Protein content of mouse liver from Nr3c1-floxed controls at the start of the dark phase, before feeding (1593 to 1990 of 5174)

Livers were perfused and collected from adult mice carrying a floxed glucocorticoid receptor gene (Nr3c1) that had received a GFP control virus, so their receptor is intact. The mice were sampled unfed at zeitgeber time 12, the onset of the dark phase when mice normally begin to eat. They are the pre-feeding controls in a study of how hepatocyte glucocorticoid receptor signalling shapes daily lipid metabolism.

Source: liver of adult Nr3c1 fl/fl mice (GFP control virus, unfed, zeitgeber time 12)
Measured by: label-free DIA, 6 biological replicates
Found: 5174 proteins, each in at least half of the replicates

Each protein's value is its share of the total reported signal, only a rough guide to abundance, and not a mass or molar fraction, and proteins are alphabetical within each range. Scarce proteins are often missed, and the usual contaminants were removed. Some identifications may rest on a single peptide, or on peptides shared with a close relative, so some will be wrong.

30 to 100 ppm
Abcb4
Abcc3
Abcf1
Abracl
Acbd5
Acmsd
Acnat1
Acnat2
Acot7
Acp5
Acsl4
Actn1
Adsl
Agpat3
Ahcyl2
Aimp1
Akr1b1
Akr1c18
Alg5
Ambp
Ankzf1
Ap1m1
Ap2a1
Apmap
Apoh
Apool
Aqp9
Aqr
Arhgdib
Arhgef19
Arid1b
Arl1
Arl8b
Asah1
Aspa
Atad1
Atg3
Atl2
Atp1b3
Atp5if1
Atp5pf
Bag3
Bax
Bgn
C4b
C8a
Capn2
Capns1
Carm1
Casp3
Ccdc124
Ccdc47
Ccnl1
Cd1d1
Cdc37
Celf1
Cep250
Cers2
Cgn
Cldn3
Clec4f
Clic1
Clic4
Cnbp
Cnot3
Col1a2
Col4a1
Col6a2
Cope
Cops3
Cops7a
Coq6
Coro7
Cpped1
Crk
Cryl1
Csde1
Csnk2b
Cstb
Ctnnb1
Ctnnd1
Cuta
Cxadr
Dbnl
Ddrgk1
Denr
Dhx15
Dido1
Dlg1
Dnajc16
Dnm1l
Dpysl2
Drg1
Dsp
Dtx3l
Dync1li2
Edem3
Eefsec
Eif2s2
Eif2s3x
Eif3d
Eif3h
Eif4a3
Eif4enif1
Eif4g3
Elob
Elovl5
Emc1
Emc2
Eml2
Entpd5
Epg5
Eps8l2
Ergic1
Erh
Erlin1
Etnk1
Evpl
F11r
Fabp2
Fads2
Fads6
FAM120A
Fam210a
Fam234a
Fbl
Fcgr2
Fcgrt
Fis1
Fitm2
Frmd8
Fubp1
Fuom
Gadd45gip1
Gba1
Get3
Ggact
Ggcx
Gimap4
Gltpd2
Gm2a
Gmfb
Gmps
Gna11
Gnaq
Gnas
Gng12
Gnpda1
Gps1
Gstm7
H1-1
H2-Q10
Habp4
Hdac2
Hdgfl2
Hdhd5
Hmbs
Hnrnph2
Hnrnpul2
Hpcal1
Htatip2
Hypk
Icam1
Ilk
Inpp4a
Irf3
Irgm1
Itih3
Itpa
Itpr2
Khdrbs1
Kif27
Kpna3
Lamtor1
Lancl1
Lgals3bp
Lgals8
Lin7a
Lrp6
Lsr
Lypla2
Lyrm4
M6pr
Madd
Magt1
Map2k1
Mapk3
Mat2a
Matr3
Mbl2
Mcee
Mcts1
Mcur1
Mesd
Mettl2
Mgll
Mia2
Mindy1
Mki67
Mmab
Mocs2
Mrc1
Mri1
Mrpl58
Mrps23
Mrps27
Mrps34
Mrps5
Mtap
Mtx2
Mvd
Mycbp2
Myl9
Myo9a
Naga
Nags
Nans
Ncln
Ndufa11
Ndufb1
Ndufb2
Nedd8
Nfu1
Nmt2
Nnmt
Nop58
Nostrin
Npc2
Npepl1
Nsf
Nt5c
Nudc
Nudt12
Nudt2
Osbp
Osbpl1a
Oxsm
Oxsr1
P01878 Ig alpha chain C region
Pacsin2
Pafah1b2
Pcbd2
Pctp
Pcyt1a
Pdap1
Pdk1
Pdlim5
Pdxdc1
Pex11a
Pex14
Pex26
Pfkfb1
Pfkl
Pgp
Phf2
Phpt1
Phyhd1
Pi4ka
Pitrm1
Plg
Plin3
Ppa2
Ppox
Ppp6c
Prelp
Prkaa2
Prkacb
Prpf19
Prxl2a
Psip1
Psmb10
Psmb9
Ptbp3
Pus7
Qki
Rab21
Rab5a
Rab5b
Rab6a
Rac2
Rap1b
Rasgef1b
Rbbp4
Rbm14
Rbm39
Rbm47
Rbmx
Rexo2
Rin2
Rmdn2
Romo1
Rpusd4
Rras
Rtl9
Rtn3
Rtn4
Rtn4ip1
RTRAF
Ruvbl1
Ruvbl2
S100a9
Scamp3
Scfd1
Scpep1
Sdf2l1
Sec16a
Septin2
Septin7
Serpina1b
Serpina3k
Serpinb6
Serpinf2
Sf3b1
Sfxn2
Sfxn5
Sgta
Slc25a12
Slc25a42
Slc27a1
Slc35d1
Slc6a13
Slc7a2
Slf2
Slirp
Snrpa
Snrpg
Snx1
Snx9
Sorbs2
Sphk2
Sri
Srp14
Srp68
Srpra
Srprb
Srsf6
Ssb
Ssbp1
Stard5
Stat1
Steap4
Stom
Strap
Stx12
Syncrip
Sypl1
Tab2
Taco1
Tapbp
Tat
Tbrg4
Tent4b
Tgtp2/Tgtp1
Them4
Timm23
Timm8a1
Timm9
Tm7sf2
Tmbim6
Tmed4
Tmem106b
Tmem109
Tmem11
Tmem135
Tmod3
Tmpo
Tnpo1
Tomm40
Trim12a
Trim34a
Trmt112
Trmt2a
Trnt1
Txndc12
Txnrd2
U2af1
U2af2
U2surp
Uba5
Ube2e3/Ube2e2
Ube2k
Uchl3
Ufd1
Ufl1
Usp9x
Uvrag
Vapa
Vps4b
Vtn
Wars1
Wbp2
Wdr26
Wdr89
Wdsub1
Xpnpep1
Xpo1
Ybx3
Zfp60